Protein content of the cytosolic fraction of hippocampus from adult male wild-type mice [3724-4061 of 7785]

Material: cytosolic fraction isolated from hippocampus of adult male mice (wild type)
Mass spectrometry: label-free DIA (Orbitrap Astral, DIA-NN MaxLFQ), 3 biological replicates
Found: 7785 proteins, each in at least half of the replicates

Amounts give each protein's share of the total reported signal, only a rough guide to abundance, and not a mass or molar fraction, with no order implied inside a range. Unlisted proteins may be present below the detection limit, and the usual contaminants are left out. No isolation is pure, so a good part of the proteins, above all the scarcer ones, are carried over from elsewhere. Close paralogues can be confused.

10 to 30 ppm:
gene,protein,known_location
Acad8,"Isobutyryl-CoA dehydrogenase, mitochondrial",mitochondrion
Acads,"Short-chain specific acyl-CoA dehydrogenase, mitochondrial",mitochondrion
Ago1,Protein argonaute-1,cytoplasm and p-body
Agpat4,1-acyl-sn-glycerol-3-phosphate acyltransferase delta,endoplasmic reticulum
Alg1,Chitobiosyldiphosphodolichol beta-mannosyltransferase,endoplasmic reticulum
Ankrd50,,
Ap5s1,AP-5 complex subunit sigma-1,cytoplasm and cytosol
Arb2a,Cotranscriptional regulator ARB2A,nucleus and cytoplasm
Arhgef40,Rho guanine nucleotide exchange factor 40,cytoplasm
Arid1a,AT-rich interactive domain-containing protein 1A,nucleus
Bcar1,Breast cancer anti-estrogen resistance protein 1,cell junction and focal adhesion
Btaf1,,
Cacna2d2,Voltage-dependent calcium channel subunit alpha-2/delta-2,membrane
Cblb,E3 ubiquitin-protein ligase CBL-B,cytoplasm
Ccdc136,Coiled-coil domain-containing protein 136,cytoplasmic vesicle and secretory vesicle
Chmp5,Charged multivesicular body protein 5,cytoplasm and cytosol
Cisd2,CDGSH iron-sulfur domain-containing protein 2,endoplasmic reticulum and mitochondrion
Ckap4,Cytoskeleton-associated protein 4,endoplasmic reticulum and cell membrane
Cnot10,CCR4-NOT transcription complex subunit 10,cytoplasm and nucleus
Cnot11,CCR4-NOT transcription complex subunit 11,cytoplasm and nucleus
Cpeb3,Cytoplasmic polyadenylation element-binding protein 3,cytoplasm and nucleus
Cystm1,Cysteine-rich and transmembrane domain-containing protein 1,membrane
Dnajc8,DnaJ homolog subfamily C member 8,nucleus
Dnph1,5-hydroxymethyl-dUMP N-hydrolase,cytoplasm and nucleus
Dph5,Diphthine methyl ester synthase,
Enpp5,Ectonucleotide pyrophosphatase/phosphodiesterase family member 5,secreted and membrane
Fam98a,Protein FAM98A,
Fbxo25,F-box only protein 25,nucleus
Foxk1,Forkhead box protein K1,nucleus and cytoplasm
Gm2a,Ganglioside GM2 activator,lysosome
Gng4,Guanine nucleotide-binding protein G(I)/G(S)/G(O) subunit gamma-4,cell membrane
Gpc4,Glypican-4,cell membrane and secreted
Hdac11,Histone deacetylase 11,nucleus
Hook1,Protein Hook homolog 1,cytoplasm and cytoskeleton
Hsd17b8,(3R)-3-hydroxyacyl-CoA dehydrogenase,mitochondrion
Jph3,Junctophilin-3,cell membrane and endoplasmic reticulum
Kcnk1,Potassium channel subfamily K member 1,cell membrane and recycling endosome
Lmbrd1,Lysosomal cobalamin transport escort protein LMBD1,endoplasmic reticulum and lysosome
Lpin2,Phosphatidate phosphatase LPIN2,nucleus and cytoplasm
Luc7l3,Luc7-like protein 3,nucleus
Mff,Mitochondrial fission factor,mitochondrion and peroxisome
Mtres1,Mitochondrial transcription rescue factor 1,mitochondrion
Nipa1,Magnesium transporter NIPA1,cell membrane and early endosome
Nlgn4l,Neuroligin 4-like,cell membrane and postsynaptic cell membrane
Nomo1,BOS complex subunit NOMO1,endoplasmic reticulum
Ntrk3,NT-3 growth factor receptor,membrane
Nucb1,Nucleobindin-1,Golgi and cytoplasm
Opalin,Opalin,cell membrane
P33monox,Putative monooxygenase p33MONOX,cytoplasm
Pdzd8,PDZ domain-containing protein 8,endoplasmic reticulum
Pex14,Peroxisomal membrane protein PEX14,peroxisome
Phka1,"Phosphorylase b kinase regulatory subunit alpha, skeletal muscle isoform",cell membrane
Pik3r2,Phosphatidylinositol 3-kinase regulatory subunit beta,
Plekhg5,Pleckstrin homology domain-containing family G member 5,cytoplasm and perinuclear region
Pold1,DNA polymerase delta catalytic subunit,nucleus
Ppp4r2,Serine/threonine-protein phosphatase 4 regulatory subunit 2,cytoplasm and cytoskeleton
Psip1,PC4 and SFRS1-interacting protein,nucleus
Ptprf,Receptor-type tyrosine-protein phosphatase F,membrane
Ptprj,Receptor-type tyrosine-protein phosphatase eta,cell membrane and cell projection
Ralb,Ras-related protein Ral-B,cell membrane and midbody
Rnf114,E3 ubiquitin-protein ligase RNF114,cytoplasm and nucleus
Selenoi,Ethanolaminephosphotransferase 1,endoplasmic reticulum
Serpinh1,Serpin H1,endoplasmic reticulum
Skic3,Superkiller complex protein 3,cytoplasm and nucleus
Slc24a4,Sodium/potassium/calcium exchanger 4,cell membrane and cytoplasm
Slc4a2,Anion exchange protein 2,apical cell membrane and basolateral cell membrane
Spast,Spastin,membrane and endoplasmic reticulum
Ssr4,Translocon-associated protein subunit delta,endoplasmic reticulum
Stx5,Syntaxin-5,endoplasmic reticulum and Golgi
Taf15,,
Thumpd3,tRNA (guanine(6)-N(2))-methyltransferase THUMP3,cytoplasm
Tmem132d,Transmembrane protein 132D,membrane
Tprkb,EKC/KEOPS complex subunit Tprkb,cytoplasm and cytosol
Tusc3,Dolichyl-diphosphooligosaccharide--protein glycosyltransferase subunit TUSC3,endoplasmic reticulum
Txnrd2,"Thioredoxin reductase 2, mitochondrial",mitochondrion
Tyw5,tRNA wybutosine-synthesizing protein 5,
Usp19,Ubiquitin carboxyl-terminal hydrolase 19,endoplasmic reticulum
Utrn,,
Vamp7,Vesicle-associated membrane protein 7,cytoplasmic vesicle and secretory vesicle membrane

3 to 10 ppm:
gene,name,known_location
5031439G07Rik,,
Abca2,ATP-binding cassette sub-family A member 2,endosome membrane and lysosome
Abhd17b,Alpha/beta hydrolase domain-containing protein 17B,cell membrane and recycling endosome membrane
Acp2,Lysosomal acid phosphatase,lysosome
Acsf3,"Malonate--CoA ligase ACSF3, mitochondrial",mitochondrion
Adcyap1r1,Pituitary adenylate cyclase-activating polypeptide type I receptor,cell membrane
Aftph,Aftiphilin,cytoplasm and perinuclear region
Akap9,A-kinase anchor protein 9,Golgi and cytoplasm
Angel2,Protein angel homolog 2,
Apbb1ip,Amyloid beta A4 precursor protein-binding family B member 1-interacting protein,cell membrane and cell projection
Appbp2,Amyloid protein-binding protein 2,nucleus and cytoplasm
Arfgap2,ADP-ribosylation factor GTPase-activating protein 2,cytoplasm and Golgi
Arhgap10,Rho GTPase-activating protein 10,cytoplasm and perinuclear region
Arhgef25,Rho guanine nucleotide exchange factor 25,cytoplasm and myofibril
Arhgef28,Rho guanine nucleotide exchange factor 28,cytoplasm and cell membrane
Arl2bp,ADP-ribosylation factor-like protein 2-binding protein,cytoplasm and mitochondrion
Armcx3,Armadillo repeat-containing X-linked protein 3,mitochondrion and cytoplasm
Arpp21,cAMP-regulated phosphoprotein 21,cytoplasm
Ascc3,Activating signal cointegrator 1 complex subunit 3,nucleus and cytoplasm
Atg12,Ubiquitin-like protein ATG12,cytoplasm and preautophagosomal structure membrane
Atg4c,Cysteine protease ATG4C,cytoplasm
B4galnt1,"Beta-1,4 N-acetylgalactosaminyltransferase 1",Golgi
Bsdc1,BSD domain-containing protein 1,
Cacna1e,Voltage-dependent R-type calcium channel subunit alpha-1E,membrane
Cacnb1,Voltage-dependent L-type calcium channel subunit beta-1,cell membrane and sarcolemma
Cacnb3,Voltage-dependent L-type calcium channel subunit beta-3,cytoplasm
Cacnb4,Voltage-dependent L-type calcium channel subunit beta-4,
Ccdc43,Coiled-coil domain-containing protein 43,
Ccdc85a,Coiled-coil domain-containing protein 85A,cell junction and adherens junction
Cd63,CD63 antigen,cell membrane and lysosome
Cdv3,Protein CDV3,cytoplasm
Celf3,CUGBP Elav-like family member 3,nucleus and cytoplasm
Chchd2,Coiled-coil-helix-coiled-coil-helix domain-containing protein 2,nucleus and mitochondrion
Cirbp,Cold-inducible RNA-binding protein,nucleus and nucleoplasm
Cnot2,CCR4-NOT transcription complex subunit 2,cytoplasm and nucleus
Cnst,Consortin,cell membrane and Golgi
Cntnap4,Contactin-associated protein-like 4,presynaptic cell membrane
Cog8,Conserved oligomeric Golgi complex subunit 8,Golgi
Cox7c,"Cytochrome c oxidase subunit 7C, mitochondrial",mitochondrion
Cpne5,Copine-5,perikaryon and cell projection
Cracd,Capping protein-inhibiting regulator of actin dynamics,cytoplasm and cytosol
Csdc2,Cold shock domain-containing protein C2,nucleus and cytoplasm
Cstf1,Cleavage stimulation factor subunit 1,nucleus
Cstf2t,Cleavage stimulation factor subunit 2 tau variant,nucleus
Ctdp1,RNA polymerase II subunit A C-terminal domain phosphatase,nucleus and cytoplasm
Ctsz,Cathepsin Z,lysosome
Cxxc1,CXXC-type zinc finger protein 1,nucleus
Cyb5r4,Cytochrome b5 reductase 4,endoplasmic reticulum
Daam1,Disheveled-associated activator of morphogenesis 1,cytoplasm and cytoskeleton
Dad1,Dolichyl-diphosphooligosaccharide--protein glycosyltransferase subunit DAD1,endoplasmic reticulum
Dagla,Diacylglycerol lipase-alpha,cell membrane and cell projection
Daglb,Diacylglycerol lipase-beta,cell membrane
Dapk1,Death-associated protein kinase 1,
Dcc,Netrin receptor DCC,membrane
Decr1,"2,4-dienoyl-CoA reductase [(3E)-enoyl-CoA-producing], mitochondrial",mitochondrion
Dek,Protein DEK,nucleus
Dennd4c,DENN domain-containing protein 4C,cytoplasmic vesicle membrane and cell membrane
Dhrs7,Dehydrogenase/reductase SDR family member 7,endoplasmic reticulum
Dhx38,,
Dkc1,H/ACA ribonucleoprotein complex subunit DKC1,nucleus and nucleolus
Dpm1,Dolichol-phosphate mannosyltransferase subunit 1,endoplasmic reticulum
Dusp23,Dual specificity protein phosphatase 23,cytoplasm and cytosol
Dusp7,Dual specificity protein phosphatase 7,cytoplasm
Dvl1,Segment polarity protein dishevelled homolog DVL-1,cell membrane and cytoplasm
Dynlt3,Dynein light chain Tctex-type 3,nucleus and cytoplasm
Ebp,"3-beta-hydroxysteroid-Delta(8),Delta(7)-isomerase",endoplasmic reticulum and nucleus
Echdc2,"Enoyl-CoA hydratase domain-containing protein 2, mitochondrial",mitochondrion
Edf1,Endothelial differentiation-related factor 1,cytoplasm and nucleus
Elfn2,Protein phosphatase 1 regulatory subunit 29,membrane
Emc3,ER membrane protein complex subunit 3,endoplasmic reticulum
Entpd2,Ectonucleoside triphosphate diphosphohydrolase 2,cell membrane
Fam110b,Protein FAM110B,cytoplasm and cytoskeleton
Fam136a,Protein FAM136A,
Fam3c,Protein FAM3C,secreted and cytoplasmic vesicle
Fbxl19,F-box/LRR-repeat protein 19,
Fubp3,,
Galm,Galactose mutarotase,cytoplasm
Gfra2,GDNF family receptor alpha-2,cell membrane
Gnl3l,Guanine nucleotide-binding protein-like 3-like protein,nucleus and nucleolus
Hbs1l,HBS1-like protein,cytoplasm
Herc1,,
Hlcs,Biotin--protein ligase,cytoplasm and mitochondrion
Hmox1,Heme oxygenase 1,endoplasmic reticulum
Hspg2,Basement membrane-specific heparan sulfate proteoglycan core protein,secreted and extracellular space
Inpp5a,Inositol polyphosphate-5-phosphatase A,cell membrane and cell projection
Irak1,Interleukin-1 receptor-associated kinase 1,cytoplasm and nucleus
Irf2bp1,Interferon regulatory factor 2-binding protein 1,nucleus
Itch,E3 ubiquitin-protein ligase Itchy,cell membrane and cytoplasm
Itih3,Inter-alpha-trypsin inhibitor heavy chain H3,secreted
Itpkc,Inositol-trisphosphate 3-kinase C,nucleus and cytoplasm
Jam3,Junctional adhesion molecule C,cell membrane and cell junction
Jph1,Junctophilin-1,cell membrane and endoplasmic reticulum
Kcna2,Potassium voltage-gated channel subfamily A member 2,cell membrane and membrane
Kcnip4,Kv channel-interacting protein 4,cell membrane and cytoplasm
Kdelr1,ER lumen protein-retaining receptor 1,Golgi and cytoplasmic vesicle
Kif21b,Kinesin-like protein KIF21B,cytoplasm and cytoskeleton
Larp6,La-related protein 6,cytoplasm and nucleus
Lars2,"Probable leucine--tRNA ligase, mitochondrial",mitochondrion
Lgi2,Leucine-rich repeat LGI family member 2,secreted
Lmtk3,Serine/threonine-protein kinase LMTK3,membrane and cell projection
Lrrtm1,Leucine-rich repeat transmembrane neuronal protein 1,cell membrane and postsynaptic cell membrane
Lrsam1,E3 ubiquitin-protein ligase LRSAM1,cytoplasm
Lzic,Protein LZIC,
Maged1,Melanoma-associated antigen D1,nucleus and cytoplasm
Maoa,Amine oxidase [flavin-containing] A,mitochondrion
Maob,Amine oxidase [flavin-containing] B,mitochondrion
Mapda,N6-Methyl-AMP deaminase,
Mapkap1,Target of rapamycin complex 2 subunit MAPKAP1,cell membrane and endoplasmic reticulum
Mapkapk2,MAP kinase-activated protein kinase 2,cytoplasm and nucleus
Matk,Megakaryocyte-associated tyrosine-protein kinase,cytoplasm and membrane
Mcm2,DNA replication licensing factor MCM2,nucleus and chromosome
Mcmbp,Mini-chromosome maintenance complex-binding protein,nucleus
Mettl14,N(6)-adenosine-methyltransferase non-catalytic subunit METTL14,nucleus
Mia3,Transport and Golgi organization protein 1 homolog,endoplasmic reticulum
Micall1,MICAL-like protein 1,recycling endosome membrane and late endosome membrane
Mon1a,Vacuolar fusion protein MON1 homolog A,
Mpc1,Mitochondrial pyruvate carrier 1,mitochondrion
Mrpl17,Large ribosomal subunit protein bL17m,mitochondrion
Msto1,Protein misato homolog 1,mitochondrion and cytoplasm
Myo9a,Unconventional myosin-IXa,membrane and cytoplasm
Myof,Myoferlin,cell membrane and nucleus
Naa12,,
Nckap1l,Nck-associated protein 1-like,membrane and cytoplasm
Ncoa1,Nuclear receptor coactivator 1,nucleus
Ncoa2,Nuclear receptor coactivator 2,nucleus
Ncor2,Nuclear receptor corepressor 2,nucleus
Nek1,Serine/threonine-protein kinase Nek1,nucleus and cytoplasm
Nop58,Nucleolar protein 58,nucleus and nucleolus
Nos1ap,Carboxyl-terminal PDZ ligand of neuronal nitric oxide synthase protein,cell projection and filopodium
Npl,N-acetylneuraminate lyase,cytoplasm
Nprl2,GATOR1 complex protein NPRL2,lysosome
Nr3c1,Glucocorticoid receptor,cytoplasm and nucleus
Nrn1,Neuritin,cell membrane and synapse
Nt5c1a,Cytosolic 5'-nucleotidase 1A,cytoplasm
Ntmt1,N-terminal Xaa-Pro-Lys N-methyltransferase 1,nucleus
Ntpcr,Cancer-related nucleoside-triphosphatase homolog,
Nudt7,Peroxisomal coenzyme A diphosphatase NUDT7,peroxisome
Nup93,Nuclear pore complex protein Nup93,nucleus and nuclear pore complex
Nwd2,NACHT and WD repeat domain-containing protein 2,
Odr4,Protein odr-4 homolog,membrane
Orm1,Alpha-1-acid glycoprotein 1,secreted
Otub2,Ubiquitin thioesterase OTUB2,
Pabpn1,Polyadenylate-binding protein 2,cytoplasm and nucleus
Pak1ip1,p21-activated protein kinase-interacting protein 1,nucleus and nucleolus
Pals1,Protein PALS1,Golgi and cell membrane
Papola,Poly(A) polymerase alpha,nucleus
Pcdh8,Protocadherin-8,cell membrane and cell projection
Pcdhgc3,,
Pde11a,"Dual 3',5'-cyclic-AMP and -GMP phosphodiesterase 11A",cytoplasm and cytosol
Pdk1,"[Pyruvate dehydrogenase (acetyl-transferring)] kinase isozyme 1, mitochondrial",mitochondrion
Pgap1,GPI inositol-deacylase,endoplasmic reticulum
Phf5a,PHD finger-like domain-containing protein 5A,nucleus
Phka2,"Phosphorylase b kinase regulatory subunit alpha, liver isoform",cell membrane
Pigs,GPI-anchor transamidase component PIGS,endoplasmic reticulum
Pja1,E3 ubiquitin-protein ligase Praja-1,
Plg,Plasminogen,secreted
Pltp,Phospholipid transfer protein,secreted and nucleus
Pmvk,Phosphomevalonate kinase,cytoplasm and cytosol
Poldip2,Polymerase delta-interacting protein 2,mitochondrion and nucleus
Polr2b,DNA-directed RNA polymerase II subunit RPB2,nucleus
Pomgnt2,"Protein O-linked-mannose beta-1,4-N-acetylglucosaminyltransferase 2",endoplasmic reticulum
Pon2,Serum paraoxonase/arylesterase 2,membrane
Ppp1r1b,Protein phosphatase 1 regulatory subunit 1B,cytoplasm
Ppp2r2b,Serine/threonine-protein phosphatase 2A 55 kDa regulatory subunit B beta isoform,cytoplasm and cytoskeleton
Prcp,Lysosomal Pro-X carboxypeptidase,lysosome
Prrt3,Proline-rich transmembrane protein 3,membrane
Ptpre,Receptor-type tyrosine-protein phosphatase epsilon,cell membrane and cytoplasm
Pycr2,Pyrroline-5-carboxylate reductase 2,cytoplasm and mitochondrion
R3hdm2,R3H domain-containing protein 2,nucleus
Rab2b,Ras-related protein Rab-2B,cell membrane and endoplasmic reticulum
Rab30,Ras-related protein Rab-30,membrane and Golgi
Rab34,Ras-related protein Rab-34,cytoplasm and Golgi
Rab36,Ras-related protein Rab-36,Golgi
Raf1,RAF proto-oncogene serine/threonine-protein kinase,cytoplasm and cell membrane
Ranbp10,Ran-binding protein 10,cytoplasm and nucleus
Rap2c,Ras-related protein Rap-2c,cytoplasm and recycling endosome membrane
Rasa3,Ras GTPase-activating protein 3,
Rbm6,,
Rbp4,Retinol-binding protein 4,secreted
Rdh11,Retinol dehydrogenase 11,endoplasmic reticulum
Rdh12,Retinol dehydrogenase 12,
Rela,Transcription factor p65,nucleus and cytoplasm
Rftn2,Raftlin-2,cell membrane
Rtl8b,,
Rwdd2a,RWD domain-containing protein 2A,
S100a4,Protein S100-A4,secreted and nucleus
S1pr1,Sphingosine 1-phosphate receptor 1,cell membrane and endosome
Samhd1,Deoxynucleoside triphosphate triphosphohydrolase SAMHD1,nucleus and chromosome
Sardh,"Sarcosine dehydrogenase, mitochondrial",mitochondrion
Sars2,"Serine--tRNA ligase, mitochondrial",mitochondrion
Sbf2,Myotubularin-related protein 13,cytoplasm and perinuclear region
Scarb2,Lysosome membrane protein 2,lysosome
Scyl1,N-terminal kinase-like protein,cytoplasm and cytoskeleton
Sdc3,Syndecan-3,cell membrane
Selenoo,"Protein adenylyltransferase SelO, mitochondrial",mitochondrion
Selenot,Thioredoxin reductase-like selenoprotein T,endoplasmic reticulum
Selenow,Selenoprotein W,cytoplasm
Senp8,Sentrin-specific protease 8,
Serpinb6b,,
Sfr1,Swi5-dependent recombination DNA repair protein 1 homolog,nucleus
Sh2d5,SH2 domain-containing protein 5,postsynaptic density
Shisa6,Protein shisa-6,postsynaptic density membrane
Sidt1,SID1 transmembrane family member 1,membrane
Sipa1l3,Signal-induced proliferation-associated 1-like protein 3,apical cell membrane
Slc22a17,Solute carrier family 22 member 17,cell membrane and vacuole
Slc27a2,Long-chain fatty acid transport protein 2,endoplasmic reticulum and peroxisome
Slc30a1,Proton-coupled zinc antiporter SLC30A1,cell membrane and basolateral cell membrane
Slc4a1ap,,
Slc8a3,Sodium/calcium exchanger 3,cell membrane and perikaryon
Smad4,Mothers against decapentaplegic homolog 4,cytoplasm and nucleus
Smg7,Nonsense-mediated mRNA decay factor SMG7,cytoplasm and nucleus
Snph,Syntaphilin,membrane and synapse
Spata2l,Spermatogenesis-associated protein 2-like protein,
Spg21,Maspardin,cytoplasm
Srp19,Signal recognition particle 19 kDa protein,cytoplasm and nucleus
Srpk1,SRSF protein kinase 1,cytoplasm and nucleus
Stat5b,Signal transducer and activator of transcription 5B,cytoplasm and nucleus
Stk3,Serine/threonine-protein kinase 3,cytoplasm and nucleus
Stk38,Serine/threonine-protein kinase 38,nucleus and cytoplasm
Stk4,Serine/threonine-protein kinase 4,cytoplasm and nucleus
Stmn3,Stathmin-3,Golgi and cell projection
Stx4,Syntaxin-4,cell membrane and cell projection
Syt11,Synaptotagmin-11,cytoplasmic vesicle membrane and perikaryon
Syt5,Synaptotagmin-5,cytoplasmic vesicle and secretory vesicle
Tbc1d20,TBC1 domain family member 20,membrane
Tenm1,Teneurin-1,cell membrane and cytoplasm
Tex10,Testis-expressed protein 10,nucleus and nucleolus
Tmcc2,Transmembrane and coiled-coil domains protein 2,endoplasmic reticulum
Tmed8,Protein TMED8,
Tmem38a,Trimeric intracellular cation channel type A,sarcoplasmic reticulum membrane and nucleus
Tmem43,Transmembrane protein 43,endoplasmic reticulum and nucleus
Tmx1,Thioredoxin-related transmembrane protein 1,endoplasmic reticulum and mitochondrion
Tns1,Tensin-1,cell surface and cell junction
Tomm20,Mitochondrial import receptor subunit TOM20 homolog,mitochondrion
Trip12,E3 ubiquitin-protein ligase TRIP12,nucleus and nucleoplasm
Trp53i11,Tumor protein p53-inducible protein 11,membrane
Tsfm,"Elongation factor Ts, mitochondrial",mitochondrion
Ttyh3,Protein tweety homolog 3,cell membrane
Tub,Tubby protein,cytoplasm and nucleus
Tubgcp2,Gamma-tubulin complex component 2,cytoplasm and cytoskeleton
Tulp4,Tubby-related protein 4,cytoplasm
Tut4,Terminal uridylyltransferase 4,nucleus and cytoplasm
Ubac2,Ubiquitin-associated domain-containing protein 2,endoplasmic reticulum
Ulk1,Serine/threonine-protein kinase ULK1,cytoplasm and cytosol
Ulk3,Serine/threonine-protein kinase ULK3,cytoplasm
Usp39,Ubiquitin carboxyl-terminal hydrolase 39,nucleus
Vasp,Vasodilator-stimulated phosphoprotein,cytoplasm and cytoskeleton
Vmp1,Vacuole membrane protein 1,endoplasmic reticulum and cell membrane
Vps37a,Vacuolar protein sorting-associated protein 37A,late endosome membrane and nucleus
Washc1,WASH complex subunit 1,early endosome membrane and recycling endosome membrane
Washc3,WASH complex subunit 3,early endosome
Wdr45b,WD repeat domain phosphoinositide-interacting protein 3,preautophagosomal structure and lysosome
Wwc1,Protein KIBRA,cytoplasm and perinuclear region
Yipf5,Protein YIPF5,Golgi and cytoplasmic vesicle
Yipf6,Protein YIPF6,Golgi
Zc3hc1,Zinc finger C3HC-type protein 1,nucleus
Zfand2b,AN1-type zinc finger protein 2B,endoplasmic reticulum
Zftraf1,Zinc finger TRAF-type-containing protein 1,cytoplasm and perinuclear region
Zfyve9,,